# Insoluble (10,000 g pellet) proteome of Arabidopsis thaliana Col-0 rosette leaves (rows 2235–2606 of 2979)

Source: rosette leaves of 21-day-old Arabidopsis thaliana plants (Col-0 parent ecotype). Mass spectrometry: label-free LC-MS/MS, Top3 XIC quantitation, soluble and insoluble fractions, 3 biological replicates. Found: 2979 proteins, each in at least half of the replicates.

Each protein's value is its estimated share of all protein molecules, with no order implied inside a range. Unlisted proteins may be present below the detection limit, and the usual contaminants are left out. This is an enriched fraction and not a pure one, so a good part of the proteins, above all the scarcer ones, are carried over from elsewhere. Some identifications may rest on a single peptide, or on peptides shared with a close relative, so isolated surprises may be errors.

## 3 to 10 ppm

| gene | name | annotated in |
| --- | --- | --- |
| ARP7 | Actin-related protein 7 | nucleus and cytoplasm |
| At5g58800 | Probable NAD(P)H dehydrogenase (quinone) FQR1-like 3 |  |
| B''BETA | Serine/threonine protein phosphatase 2A regulatory subunit B''beta |  |
| BET11 | Bet1-like SNARE 1-1 | Golgi and endoplasmic reticulum |
| BSK1 | Serine/threonine-protein kinase BSK1 | cell membrane |
| CESA1 | Cellulose synthase A catalytic subunit 1 [UDP-forming] | cell membrane |
| DAPB3 | Dihydrodipicolinate reductase-like protein CRR1, chloroplastic | plastid and chloroplast |
| FOLD4 | Bifunctional protein FolD 4, chloroplastic | plastid and chloroplast |
| FYPP1 | Phytochrome-associated serine/threonine-protein phosphatase 1 | cytoplasm |
| GGT1 | Glutathione hydrolase 1 | secreted and extracellular space |
| HXK2 | Hexokinase-2 | mitochondrion |
| IBR3 | Probable acyl-CoA dehydrogenase IBR3 | peroxisome |
| JAL22 | Jacalin-related lectin 22 |  |
| LRR-RLK | Probable leucine-rich repeat receptor-like serine/threonine-protein kinase At3g14840 | cell membrane |
| LYM2 | LysM domain-containing GPI-anchored protein 2 | cell membrane |
| NUP85 | Nuclear pore complex protein NUP85 | nucleus and nuclear pore complex |
| PAGR | Protein PECTIC ARABINOGALACTAN SYNTHESIS-RELATED | Golgi |
| PBC1 | Proteasome subunit beta type-3-A | cytoplasm and nucleus |
| SCAMP3 | Secretory carrier-associated membrane protein 3 | cell membrane and cytoplasmic vesicle |
| TMN7 | Transmembrane 9 superfamily member 7 | endosome membrane and Golgi |
| VIP3 | WD repeat-containing protein VIP3 | nucleus and cytoplasm |
| ZHD9 | Zinc-finger homeodomain protein 9 | nucleus |

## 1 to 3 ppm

| gene | name | annotated in |
| --- | --- | --- |
| 4CLL9 | 4-coumarate--CoA ligase-like 9 | peroxisome |
| AAC2 | ADP,ATP carrier protein 2, mitochondrial | mitochondrion |
| AATP2 | ADP,ATP carrier protein 2, chloroplastic | plastid and chloroplast |
| ABCG12 | ABC transporter G family member 12 | cell membrane and endoplasmic reticulum |
| ABH1 | Nuclear cap-binding protein subunit 1 | nucleus and cytoplasm |
| ACBP2 | Acyl-CoA-binding domain-containing protein 2 | cell membrane and endoplasmic reticulum |
| ACD11 | Accelerated cell death 11 | cytoplasm |
| ACLB-2 | ATP-citrate synthase beta chain protein 2 | cytoplasm and cytosol |
| ACT11 | Actin-11 | cytoplasm and cytoskeleton |
| ADF4 | Actin-depolymerizing factor 4 | cytoplasm and cytoskeleton |
| ADT3 | Arogenate dehydratase 3, chloroplastic | plastid and chloroplast |
| AGAL1 | Alpha-galactosidase 1 | secreted and cell wall |
| AGD12 | ADP-ribosylation factor GTPase-activating protein AGD12 | Golgi and cell membrane |
| AGD8 | Probable ADP-ribosylation factor GTPase-activating protein AGD8 |  |
| AIG2LB | AIG2-like protein B | cell membrane |
| AIR3 | Subtilisin-like protease SBT5.3 | secreted and cell wall |
| AL3 | PHD finger protein ALFIN-LIKE 3 | nucleus |
| AL4 | PHD finger protein ALFIN-LIKE 4 | nucleus |
| ALY2 | THO complex subunit 4B | nucleus and nucleoplasm |
| ALY3 | THO complex subunit 4C | nucleus and nucleoplasm |
| AP1M2 | AP-1 complex subunit mu-2 | Golgi and early endosome membrane |
| ARAC5 | Rac-like GTP-binding protein ARAC5 | cytoplasm and membrane |
| ASA1 | Anthranilate synthase alpha subunit 1, chloroplastic | plastid and chloroplast |
| At1g05150 | Uncharacterized TPR repeat-containing protein At1g05150 |  |
| At1g11410 | G-type lectin S-receptor-like serine/threonine-protein kinase At1g11410 | cell membrane |
| At1g14450 | NADH dehydrogenase [ubiquinone] 1 beta subcomplex subunit 3-B | mitochondrion |
| At1g18250 | Thaumatin-like protein |  |
| At1g18440 | Peptidyl-tRNA hydrolase, chloroplastic | plastid and chloroplast |
| At1g27530 | Ubiquitin-fold modifier-conjugating enzyme 1 |  |
| At1g28350 | Tyrosine--tRNA ligase 2, cytoplasmic | cytoplasm and cytosol |
| At1g28600 | GDSL esterase/lipase At1g28600 | secreted |
| At1g31730 | AP-4 complex subunit epsilon | Golgi and membrane |
| At1g55890 | Small ribosomal subunit protein mS78 (rPPR3a) | mitochondrion |
| At1g60070 | AP-1 complex subunit gamma-2 | Golgi and cytoplasmic vesicle |
| At1g69460 | Transmembrane emp24 domain-containing protein p24delta10 | endoplasmic reticulum and Golgi |
| At1g74320 | Probable choline kinase 2 |  |
| At1g77060 | Carboxyvinyl-carboxyphosphonate phosphorylmutase, chloroplastic | plastid and chloroplast |
| At2g30170 | Probable protein phosphatase 2C 26 |  |
| At2g37230 | Large ribosomal subunit protein mL102 (rPPR5) | mitochondrion |
| At2g37240 | Thioredoxin-like protein AAED1, chloroplastic | plastid and chloroplast |
| At2g37500 | Arginine biosynthesis bifunctional protein ArgJ, chloroplastic | plastid and chloroplast |
| At2g39795 | Uncharacterized protein At2g39795, mitochondrial | mitochondrion |
| At2g47690 | NADH dehydrogenase [ubiquinone] iron-sulfur protein 5-A | mitochondrion |
| At3g03100 | Probable NADH dehydrogenase [ubiquinone] 1 alpha subcomplex subunit 12 | mitochondrion |
| At3g05230 | Signal peptidase complex subunit 3A | endoplasmic reticulum |
| At3g06530 | Uncharacterized protein At3g06530 | nucleus and nucleolus |
| At3g07010 | Probable pectate lyase 8 |  |
| At3g08930 | LIMR family protein At3g08930 | membrane |
| At3g13560 | Glucan endo-1,3-beta-glucosidase 4 | cell membrane |
| At3g15020 | Malate dehydrogenase 2, mitochondrial | mitochondrion |
| At3g15260 | Probable protein phosphatase 2C 39 |  |
| At3g19950 | E3 ubiquitin-protein ligase RING1-like |  |
| At3g26560 | Probable pre-mRNA-splicing factor ATP-dependent RNA helicase DEAH5 | nucleus |
| At3g45310 | Thiol protease aleurain-like | vacuole |
| At3g58180 | Deoxyhypusine hydroxylase |  |
| At3g62310 | Probable pre-mRNA-splicing factor ATP-dependent RNA helicase DEAH2 |  |
| At4g09580 | Uncharacterized membrane protein At4g09580 | membrane |
| At4g13720 | Inosine triphosphate pyrophosphatase | cytoplasm |
| At4g27130 | Protein translation factor SUI1 homolog 1 |  |
| At4g30220 | Probable small nuclear ribonucleoprotein F | nucleus |
| At4g33640 | Costars family protein At4g33640 |  |
| At4g34480 | Glucan endo-1,3-beta-glucosidase 7 | secreted and cell wall |
| At4g35850 | Pentatricopeptide repeat-containing protein At4g35850, mitochondrial | mitochondrion |
| At5g03345 | Membrane magnesium transporter | endoplasmic reticulum and Golgi |
| At5g03900 | Uncharacterized protein At5g03900, chloroplastic | plastid and chloroplast |
| At5g12110 | Elongation factor 1-beta 1 | cell membrane |
| At5g15810 | tRNA (guanine(26)-N(2))-dimethyltransferase 1 |  |
| At5g18800 | NADH dehydrogenase [ubiquinone] 1 alpha subcomplex subunit 8-B | mitochondrion |
| At5g38670 | F-box/kelch-repeat protein At5g38670 |  |
| At5g44400 | Berberine bridge enzyme-like 26 | secreted and cell wall |
| At5g53140 | Probable protein phosphatase 2C 76 |  |
| At5g56260 | Putative 4-hydroxy-4-methyl-2-oxoglutarate aldolase 3 |  |
| At5g66720 | Probable protein phosphatase 2C 80 |  |
| ATAB2 | Protein TAB2 homolog, chloroplastic | plastid and chloroplast |
| ATG3 | Autophagy-related protein 3 | cytoplasm |
| B''ALPHA | Serine/threonine protein phosphatase 2A regulatory subunit B''alpha |  |
| BCB | Blue copper protein | cell membrane |
| BETAB-AD | Beta-adaptin-like protein B | Golgi and cytoplasmic vesicle |
| BGAL6 | Beta-galactosidase 6 | secreted and extracellular space |
| BGAL9 | Beta-galactosidase 9 | secreted and extracellular space |
| BGLU42 | Beta-glucosidase 42 |  |
| BHLH2 | Transcription factor EGL1 | nucleus |
| BIG | Auxin transport protein BIG | membrane |
| BOB1 | Protein BOBBER 1 | cytoplasm and cytoplasmic granule |
| BSK7 | Serine/threonine-protein kinase BSK7 | cell membrane |
| BSL1 | Serine/threonine-protein phosphatase BSL1 | nucleus |
| CAM2 | Calmodulin-2 | cytoplasm and cytoskeleton |
| CAMTA4 | Calmodulin-binding transcription activator 4 | nucleus |
| CBSX1 | CBS domain-containing protein CBSX1, chloroplastic | plastid and chloroplast |
| CCB1 | Protein COFACTOR ASSEMBLY OF COMPLEX C SUBUNIT B CCB1, chloroplastic | plastid and chloroplast |
| CHY1 | 3-hydroxyisobutyryl-CoA hydrolase 1 | peroxisome |
| CKA1 | Casein kinase II subunit alpha-1 | nucleus and nucleolus |
| CKA2 | Casein kinase II subunit alpha-2 | nucleus and nucleolus |
| CLASP | CLIP-associated protein | cytoplasm and cytoskeleton |
| CLPD | Chaperone protein ClpD, chloroplastic | plastid and chloroplast |
| CML10 | Calmodulin-like protein 10 |  |
| COX2 | Cytochrome c oxidase subunit 2 | mitochondrion |
| COX6B-2 | Cytochrome c oxidase subunit 6b-2 | mitochondrion |
| CPK9 | Calcium-dependent protein kinase 9 | cell membrane |
| CPN10-1 | 10 kDa chaperonin 1, chloroplastic | plastid and chloroplast |
| CRRSP38 | Cysteine-rich repeat secretory protein 38 | secreted |
| CRWN3 | Protein CROWDED NUCLEI 3 | nucleus and nucleoplasm |
| CSN1 | COP9 signalosome complex subunit 1 | cytoplasm and nucleus |
| CSN2 | COP9 signalosome complex subunit 2 | cytoplasm and nucleus |
| CSY2 | Citrate synthase 2, peroxisomal | peroxisome |
| CTPA2 | Carboxyl-terminal-processing peptidase 2, chloroplastic | plastid and chloroplast |
| CUL1 | Cullin-1 | nucleus and cytoplasm |
| CURT1C | Protein CURVATURE THYLAKOID 1C, chloroplastic | plastid and chloroplast |
| CUT1 | 3-ketoacyl-CoA synthase 6 | endoplasmic reticulum |
| CWINV1 | Beta-fructofuranosidase, insoluble isoenzyme CWINV1 | secreted and extracellular space |
| CYP21-2 | Peptidyl-prolyl cis-trans isomerase CYP21-2 | endoplasmic reticulum |
| CYP63 | Peptidyl-prolyl cis-trans isomerase CYP63 | nucleus and nucleoplasm |
| CYP95 | Peptidyl-prolyl cis-trans isomerase CYP95 | nucleus |
| CYS4 | Cysteine proteinase inhibitor 4 | secreted |
| CYTC-2 | Cytochrome c-2 | mitochondrion |
| DJ1D | Protein DJ-1 homolog D |  |
| DOT2 | SART-1 family protein DOT2 | nucleus |
| DRG1 | Developmentally-regulated G-protein 1 | cytoplasmic vesicle and cytoplasm |
| DRP4C | Dynamin-related protein 4C | cytoplasm and cytoskeleton |
| DUT | Deoxyuridine 5'-triphosphate nucleotidohydrolase |  |
| E1-BETA-2 | Pyruvate dehydrogenase E1 component subunit beta-3, chloroplastic | plastid and chloroplast |
| EBP2 | Probable rRNA-processing protein EBP2 homolog | nucleus and nucleolus |
| ECI2 | Enoyl-CoA delta isomerase 2, peroxisomal | peroxisome |
| EIF(ISO)4E | Eukaryotic translation initiation factor isoform 4E |  |
| ELC | Protein ELC | early endosome and late endosome |
| EMB2768 | Tyrosine--tRNA ligase, chloroplastic/mitochondrial | plastid and chloroplast |
| ERD15 | Protein EARLY RESPONSIVE TO DEHYDRATION 15 | cytoplasm |
| F3H | Naringenin,2-oxoglutarate 3-dioxygenase |  |
| FACT | Fatty alcohol:caffeoyl-CoA acyltransferase |  |
| FAP3 | Fatty-acid-binding protein 3, chloroplastic | plastid and chloroplast |
| FCLY | Farnesylcysteine lyase | lysosome |
| FD2 | Ferredoxin-2, chloroplastic | plastid and chloroplast |
| FHIT | Bifunctional bis(5'-adenosyl)-triphosphatase/adenylylsulfatase FHIT |  |
| FHY1 | Flavin mononucleotide hydrolase 1, chloroplatic | plastid and chloroplast |
| FIB2 | rRNA 2'-O-methyltransferase fibrillarin 2 | nucleus and nucleolus |
| FKBP17-2 | Peptidyl-prolyl cis-trans isomerase FKBP17-2, chloroplastic | plastid and chloroplast |
| FLA18 | Fasciclin-like arabinogalactan protein 18 | secreted |
| FLR1 | Leucine-rich repeat protein FLOR 1 | cytoplasm and nucleus |
| FMOGS-OX3 | Flavin-containing monooxygenase FMO GS-OX3 | membrane |
| FMOGS-OX5 | Flavin-containing monooxygenase FMO GS-OX5 |  |
| FPG1 | Formamidopyrimidine-DNA glycosylase | nucleus |
| FPS1 | Farnesyl pyrophosphate synthase 1, mitochondrial | mitochondrion and cytoplasm |
| FTSH12 | ATP-dependent zinc metalloprotease FTSH 12, chloroplastic | plastid and chloroplast |
| FTSHI1 | Probable inactive ATP-dependent zinc metalloprotease FTSHI 1, chloroplastic | plastid and chloroplast |
| FTSZ2-2 | Cell division protein FtsZ homolog 2-2, chloroplastic | plastid and chloroplast |
| FUC95A | Alpha-L-fucosidase 2 | secreted and extracellular space |
| G6PD2 | Glucose-6-phosphate 1-dehydrogenase 2, chloroplastic | plastid and chloroplast |
| GAMMA-ADR | AP-1 complex subunit gamma-1 | Golgi and cytoplasmic vesicle |
| GAMMACA1 | Gamma carbonic anhydrase 1, mitochondrial | mitochondrion |
| GAMMACAL1 | Gamma carbonic anhydrase-like 1, mitochondrial | mitochondrion |
| GAPCP1 | Glyceraldehyde-3-phosphate dehydrogenase GAPCP1, chloroplastic | plastid and chloroplast |
| GAUT9 | Probable galacturonosyltransferase 9 | Golgi |
| GB210 | Nuclear pore complex protein GP210 | nucleus and nuclear pore complex |
| GGAT2 | Glutamate--glyoxylate aminotransferase 2 | peroxisome |
| GLCNAC1PUT2 | UDP-N-acetylglucosamine diphosphorylase 2 | cytoplasm |
| GLN1-3 | Glutamine synthetase cytosolic isozyme 1-3 | cytoplasm |
| GLTP1 | Glycolipid transfer protein 1 |  |
| GMI1 | Structural maintenance of chromosomes flexible hinge domain-containing protein GMI1 | nucleus |
| GMII | Alpha-mannosidase 2 | Golgi |
| GPX8 | Probable glutathione peroxidase 8 |  |
| GSNAP | Gamma-soluble NSF attachment protein | membrane |
| GSTZ1 | Glutathione S-transferase Z1 | cytoplasm and cytosol |
| GT20 | Probable xyloglucan galactosyltransferase GT20 | Golgi |
| HCC1 | Protein SCO1 homolog 1, mitochondrial | mitochondrion |
| HDA14 | Histone deacetylase 14, chloroplastic | nucleus and cytoplasm |
| HDA19 | Histone deacetylase 19 | nucleus |
| HEN2 | DExH-box ATP-dependent RNA helicase DExH10 | nucleus and nucleoplasm |
| HEXO1 | Beta-hexosaminidase 1 | vacuole |
| HIPL2 | HIPL2 protein | cell membrane |
| HISN7 | Bifunctional phosphatase IMPL2, chloroplastic | plastid and chloroplast |
| HMGB5 | High mobility group B protein 5 | nucleus |
| HSP70-16 | Heat shock 70 kDa protein 16 |  |
| HTH | Protein HOTHEAD |  |
| IDH2 | Isocitrate dehydrogenase [NAD] regulatory subunit 2, mitochondrial | mitochondrion |
| IF3-4 | Translation initiation factor IF3-4, chloroplastic | plastid and chloroplast |
| ILL4 | IAA-amino acid hydrolase ILR1-like 4 | endoplasmic reticulum |
| IMPA6 | Importin subunit alpha-6 | nucleus |
| INVE | Alkaline/neutral invertase E, chloroplastic | plastid and chloroplast |
| IPMS2 | 2-isopropylmalate synthase 2, chloroplastic | plastid and chloroplast |
| IPS3 | Probable inositol 3-phosphate synthase isozyme 3 | cytoplasm |
| KEU | SNARE-interacting protein KEULE | cytoplasm and membrane |
| LARP1C | La-related protein 1C | cytoplasm |
| LCB1 | Long chain base biosynthesis protein 1 | endoplasmic reticulum |
| LCY1 | Lycopene beta cyclase, chloroplastic | plastid and chloroplast |
| LKHA4 | Leucine aminopeptidase | cytoplasm |
| LON1 | Lon protease homolog 1, mitochondrial | mitochondrion |
| LOX1 | Linoleate 9S-lipoxygenase 1 | cytoplasm |
| LSF2 | Phosphoglucan phosphatase LSF2, chloroplastic | plastid and chloroplast |
| LSM8 | Sm-like protein LSM8 | nucleus |
| LTP7 | Non-specific lipid-transfer protein 7 |  |
| LYSA1 | Diaminopimelate decarboxylase 1, chloroplastic | plastid and chloroplast |
| MAP1A | Methionine aminopeptidase 1A | cytoplasm |
| MAP2B | Methionine aminopeptidase 2B | cytoplasm |
| MAP65-1 | 65-kDa microtubule-associated protein 1 | nucleus and cytoplasm |
| MBF1A | Multiprotein-bridging factor 1a | nucleus and nucleolus |
| MPK3 | Mitogen-activated protein kinase 3 | cytoplasm and nucleus |
| MPPalpha2 | Probable mitochondrial-processing peptidase subunit alpha-2, chloroplastic/mitochondrial | plastid and chloroplast |
| MRL7L | Thioredoxin-like fold domain-containing protein MRL7L, chloroplastic | plastid and chloroplast |
| MSR1 | Protein MANNAN SYNTHESIS-RELATED 1 | Golgi |
| MSR2 | Protein MANNAN SYNTHESIS-RELATED 2 | Golgi |
| MTV1 | Protein MODIFIED TRANSPORT TO THE VACUOLE 1 | Golgi and cytoplasmic vesicle |
| NAT6 | Nucleobase-ascorbate transporter 6 | membrane |
| NCBP | Eukaryotic translation initiation factor NCBP |  |
| NIA1 | Nitrate reductase [NADH] 1 |  |
| NOA1 | NO-associated protein 1, chloroplastic/mitochondrial | mitochondrion and plastid |
| NPF2.10 | Protein NRT1/ PTR FAMILY 2.10 | cell membrane |
| NPF6.4 | Protein NRT1/ PTR FAMILY 6.4 | membrane |
| NRP2 | NAP1-related protein 2 | cytoplasm and nucleus |
| NRPB3 | DNA-directed RNA polymerases II, IV and V subunit 3 | nucleus |
| NRPB5A | DNA-directed RNA polymerases II and IV subunit 5A | nucleus |
| NUDT6 | Nudix hydrolase 6 |  |
| NUP62 | Nuclear pore complex protein NUP62 | nucleus and nuclear pore complex |
| NUP93A | Nuclear pore complex protein NUP93A | nucleus and nuclear pore complex |
| OBGL | GTP-binding protein OBGC, chloroplastic | plastid and chloroplast |
| OFUT1 | O-fucosyltransferase 1 | Golgi |
| OFUT27 | O-fucosyltransferase 27 | membrane |
| OR | Protein ORANGE, chloroplastic | plastid and chloroplast |
| P58IPK | DnaJ protein P58IPK homolog | endoplasmic reticulum |
| PAD2 | Proteasome subunit alpha type-7-B | cytoplasm and nucleus |
| PAE7 | Pectin acetylesterase 7 | secreted and cell wall |
| PAL2 | Phenylalanine ammonia-lyase 2 | cytoplasm |
| PAP5 | Probable plastid-lipid-associated protein 5, chloroplastic | plastid and chloroplast |
| PAPP5 | Serine/threonine-protein phosphatase 5 | endoplasmic reticulum and nucleus |
| PBB1 | Proteasome subunit beta type-7-A | cytoplasm and nucleus |
| PBL17 | Probable serine/threonine-protein kinase PBL17 | cell membrane |
| PDIL1-6 | Protein disulfide isomerase-like 1-6 | endoplasmic reticulum |
| PER22 | Peroxidase 22 | secreted and vacuole |
| PER32 | Peroxidase 32 | secreted and vacuole |
| PER33 | Peroxidase 33 | secreted and vacuole |
| PEX11B | Peroxisomal membrane protein 11B | peroxisome |
| PEX14 | Peroxisomal membrane protein PEX14 | peroxisome |
| PFK1 | ATP-dependent 6-phosphofructokinase 1 | cytoplasm |
| PFK2 | ATP-dependent 6-phosphofructokinase 2 | cytoplasm |
| PFK5 | ATP-dependent 6-phosphofructokinase 5, chloroplastic | plastid and chloroplast |
| PGIP2 | Polygalacturonase inhibitor 2 | secreted and cell wall |
| PH1 | Pleckstrin homology domain-containing protein 1 | cytoplasm |
| PLC1 | Phosphoinositide phospholipase C 1 | cell membrane |
| PLDGAMMA1 | Phospholipase D gamma 1 | cytoplasm and membrane |
| PLP2 | Patatin-like protein 2 | cytoplasm |
| PLP3B | Thioredoxin domain-containing protein PLP3B | cytoplasm and nucleus |
| PNSB5 | Photosynthetic NDH subunit of subcomplex B 5, chloroplastic | plastid and chloroplast |
| PPC4-2 | Probable protein phosphatase 2C 21 |  |
| PRA1D | PRA1 family protein D | endosome membrane |
| PRA1F3 | PRA1 family protein F3 | endoplasmic reticulum and membrane |
| PRP31 | U4/U6 small nuclear ribonucleoprotein Prp31 homolog | nucleus and cajal body |
| PRP40A | Pre-mRNA-processing protein 40A | nucleus |
| PRP40B | Pre-mRNA-processing protein 40B | nucleus |
| PSAO | Photosystem I subunit O | plastid and chloroplast |
| PSY1 | Phytoene synthase 1, chloroplastic | plastid and chloroplast |
| PTC52 | Protochlorophyllide-dependent translocon component 52, chloroplastic | plastid and chloroplast |
| PTEN2A | Phosphatidylinositol 3,4,5-trisphosphate 3-phosphatase and protein-tyrosine-phosphatase PTEN2A |  |
| PTP1 | Protein-tyrosine-phosphatase PTP1 | cytoplasm and cytosol |
| PUX10 | Plant UBX domain-containing protein 10 |  |
| PUX4 | Plant UBX domain-containing protein 4 |  |
| PXG3 | Probable peroxygenase 3 | microsome membrane and plastid |
| QS | Quinolinate synthase, chloroplastic | plastid and chloroplast |
| RABC1 | Ras-related protein RABC1 | cell membrane |
| RABE1D | Ras-related protein RABE1d | Golgi and cell membrane |
| RABG3A | Ras-related protein RABG3a | cell membrane |
| RANBP1B | Ran-binding protein 1 homolog b | nucleus and nuclear pore complex |
| RANGAP1 | RAN GTPase-activating protein 1 | cytoplasm and nucleus |
| RBG3 | Glycine-rich RNA-binding protein 3, mitochondrial | mitochondrion |
| RECA | DNA repair protein recA homolog 1, chloroplastic | plastid and chloroplast |
| REIL1 | Cytoplasmic 60S subunit biogenesis factor REI1 homolog 1 | cytoplasm |
| RGTB1 | Geranylgeranyl transferase type-2 subunit beta 1 |  |
| RH35 | DEAD-box ATP-dependent RNA helicase 35 |  |
| RH39 | DEAD-box ATP-dependent RNA helicase 39 |  |
| RH40 | DEAD-box ATP-dependent RNA helicase 40 | nucleus |
| RH53 | DEAD-box ATP-dependent RNA helicase 53, mitochondrial | mitochondrion |
| RHIP1 | RGS1-HXK1-interacting protein 1 |  |
| RIBA1 | Bifunctional riboflavin biosynthesis protein RIBA 1, chloroplastic | plastid and chloroplast |
| RIBA2 | Monofunctional riboflavin biosynthesis protein RIBA 2, chloroplastic | plastid and chloroplast |
| RLF | Cytochrome b5 domain-containing protein RLF | cytoplasm and cytosol |
| RPI2 | Probable ribose-5-phosphate isomerase 2 | cytoplasm |
| RPL21M | Large ribosomal subunit protein bL21m | mitochondrion |
| RPL34B | Large ribosomal subunit protein eL34y |  |
| RPN13 | 26S proteasome regulatory subunit RPN13 | cytoplasm and nucleus |
| RPN3B | 26S proteasome non-ATPase regulatory subunit 3 homolog B |  |
| RPN9A | 26S proteasome non-ATPase regulatory subunit 13 homolog A |  |
| RPP8 | Disease resistance protein RPP8 | cell membrane |
| RPS15A | Small ribosomal subunit protein uS19u | cytoplasm |
| RPS15C | Small ribosomal subunit protein uS19y | cytoplasm |
| RPS29A | Small ribosomal subunit protein uS14z/uS14y/uS14x |  |
| RPS4B | Small ribosomal subunit protein eS4y | cytoplasm |
| RPT4A | 26S proteasome regulatory subunit 10B homolog A | cytoplasm and nucleus |
| RS40 | Serine/arginine-rich splicing factor RS40 | nucleus |
| RTNLB4 | Reticulon-like protein B4 | endoplasmic reticulum |
| S-ACP-DES5 | Stearoyl-[acyl-carrier-protein] 9-desaturase 5, chloroplastic | plastid and chloroplast |
| SAC4 | Phosphoinositide phosphatase SAC4 | vacuole |
| SBT4.1 | Subtilisin-like protease SBT4.1 | secreted |
| SCL30 | Serine/arginine-rich SC35-like splicing factor SCL30 | nucleus |
| SCPL20 | Serine carboxypeptidase-like 20 | secreted |
| SCPL26 | Serine carboxypeptidase-like 26 | secreted |
| SEC10b | Exocyst complex component SEC10b | cytoplasm and cytosol |
| SEC3A | Exocyst complex component SEC3A | cytoplasm and cytosol |
| SGPP | Haloacid dehalogenase-like hydrolase domain-containing protein Sgpp |  |
| SGT1A | Protein SGT1 homolog A |  |
| SMC3 | Structural maintenance of chromosomes protein 3 | nucleus and cytoplasm |
| SMG7 | Nonsense-mediated mRNA decay factor SMG7 | cytoplasm and p-body |
| SMT3 | 24-methylenesterol C-methyltransferase 3 | membrane |
| SOT11 | Cytosolic sulfotransferase 11 | cytoplasm |
| SOT17 | Cytosolic sulfotransferase 17 | cytoplasm |
| SRC2 | Protein SRC2 homolog | endoplasmic reticulum and protein storage vacuole membrane |
| SRF7 | Protein STRUBBELIG-RECEPTOR FAMILY 7 | membrane |
| SRX | Sulfiredoxin, chloroplastic/mitochondrial | plastid and chloroplast |
| SUN1 | SUN domain-containing protein 1 | nucleus and cytoplasm |
| SYP122 | Syntaxin-122 | membrane |
| SYT5 | Synaptotagmin-5 | membrane |
| TATC | Sec-independent protein translocase protein TATC, chloroplastic | plastid and chloroplast |
| TCP8 | Transcription factor TCP8 | nucleus |
| TIM23-2 | Mitochondrial import inner membrane translocase subunit TIM23-2 | mitochondrion |
| TIP2-1 | Aquaporin TIP2-1 | vacuole |
| TIP41L | TIP41-like protein |  |
| TOC90 | Translocase of chloroplast 90, chloroplastic | plastid and chloroplast |
| TOL6 | TOM1-like protein 6 | endosome and multivesicular body |
| TOM2AH2 | Tetraspanin-18 | membrane and vacuole |
| TOP1B | DNA topoisomerase 1 beta | nucleus |
| TPC1 | Two pore calcium channel protein 1 | vacuole |
| TPLATE | Protein TPLATE | cytoplasm and cytoskeleton |
| TPS17 | Terpenoid synthase 17 | cytoplasm |
| TRX2 | Thioredoxin H2 | cytoplasm and mitochondrion |
| TS2 | Threonine synthase 2, chloroplastic | plastid and chloroplast |
| TSA1 | Tryptophan synthase alpha chain, chloroplastic | plastid and chloroplast |
| TTL | Uric acid degradation bifunctional protein TTL | cell membrane and peroxisome |
| TUBA1 | Tubulin alpha-1 chain | cytoplasm and cytoskeleton |
| TUBB8 | Tubulin beta-8 chain | cytoplasm and cytoskeleton |
| U2AF65B | Splicing factor U2af large subunit B | nucleus |
| U2B'' | U2 small nuclear ribonucleoprotein B'' | nucleus and cajal body |
| UBC35 | Ubiquitin-conjugating enzyme E2 35 |  |
| UBC36 | Ubiquitin-conjugating enzyme E2 36 |  |
| UBC9 | SUMO-conjugating enzyme UBC9 |  |
| UGD4 | UDP-glucose 6-dehydrogenase 4 |  |
| UGE4 | UDP-glucose 4-epimerase 4 | cytoplasm and Golgi |
| UGLYAH | (S)-ureidoglycine aminohydrolase | endoplasmic reticulum |
| UGT71C4 | Flavonol 3-O-glucosyltransferase UGT71C4 |  |
| UGT73B1 | UDP-glycosyltransferase 73B1 |  |
| UGT74E2 | UDP-glycosyltransferase 74E2 |  |
| UGT76C2 | UDP-glycosyltransferase 76C2 |  |
| UGT78D1 | Flavonol-3-O-rhamnosyltransferase |  |
| UPF2 | Regulator of nonsense transcripts UPF2 | nucleus and nucleolus |
| VCR | Varicose-related protein | cytoplasm and p-body |
| VPS11 | Vacuolar protein-sorting-associated protein 11 homolog | vacuole and prevacuolar compartment membrane |
| VPS26B | Vacuolar protein sorting-associated protein 26B | cytoplasm and endosome membrane |
| VPS53 | Vacuolar protein sorting-associated protein 53 A | cytoplasm and Golgi |
| VTE4 | Tocopherol O-methyltransferase, chloroplastic | plastid and chloroplast |
| WDL5 | Protein WVD2-like 5 | cytoplasm and cytoskeleton |
| WEB1 | Protein WEAK CHLOROPLAST MOVEMENT UNDER BLUE LIGHT 1 | cytoplasm |
| XRN3 | 5'-3' exoribonuclease 3 | nucleus |
| Z-ISO | 15-cis-zeta-carotene isomerase, chloroplastic | plastid and chloroplast |
| ZFWD2 | Zinc finger CCCH domain-containing protein 63 |  |